**Caenorhabditis elegans sbds-1 – Ribosome maturation protein SBDS**

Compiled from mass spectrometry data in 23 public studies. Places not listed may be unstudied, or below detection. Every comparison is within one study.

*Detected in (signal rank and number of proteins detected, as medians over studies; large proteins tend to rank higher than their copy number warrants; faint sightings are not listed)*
whole body  #1400 of 5100 (7 studies, 1200 to 2800)
whole animal  #1500 of 5000 (3 studies, 1500 to 1900)
L4 larva  #1800 of 6000 (1 study)
gonad  #1200 of 2500 (1 study)
adult worm  #1100 of 1900 (1 study)
whole organism  #1700 of 4100 (6 studies, 1300 to 2200)
dauer larva  #1500 of 3100 (1 study)
larva  #1800 of 3300 (1 study)
young adult  #2300 of 5200 (2 studies, 1800 to 2700)

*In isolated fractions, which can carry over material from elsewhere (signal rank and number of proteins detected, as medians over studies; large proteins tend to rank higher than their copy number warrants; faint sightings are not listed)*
whole-animal lysate, soluble fraction  #1100 of 4000 (1 study)

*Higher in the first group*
single whole adult Caenorhabditis elegans worms; adult day 10 vs adult day 1: 1.7× (n=10)
single whole adult Caenorhabditis elegans worms; adult day 5 vs adult day 1: 2.2× (n=11)
soluble fraction of lysate from non-synchronized hsp-17 deletion Caenorhabditis elegans heated at 37 °C; added Sip1 vs no added chaperone: 1.6× (n=4)
whole adult Caenorhabditis elegans worms fed E. coli HT115; tif-1A RNAi vs control RNAi at adult day 12: 1.5× (n=5)
whole day 5 adult Caenorhabditis elegans worms; rpn-6 RNAi vs empty vector RNAi: quantified only in rpn-6 RNAi (n=3)

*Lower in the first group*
insoluble fraction of lysate from non-synchronized hsp-17 deletion Caenorhabditis elegans heated at 37 °C; added Sip1 vs no added chaperone: 3.1× (n=4)
whole adult C. elegans worms; daf-2(e1370) vs wild type, both at day 15 of adulthood: 1.6× (n=4)

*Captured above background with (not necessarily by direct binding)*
anti-GFP immunoprecipitates from extracts of Caenorhabditis elegans embryos; TEBP-2::GFP IP vs untagged N2 IP: 2× (n=4, technical repeats)

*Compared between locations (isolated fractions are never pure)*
Caenorhabditis elegans; gonad vs intestine, single-worm tissue: 6× higher (n=6)
Caenorhabditis elegans; gonad vs intestine, tissue pooled from five worms: 5.3× higher (n=4)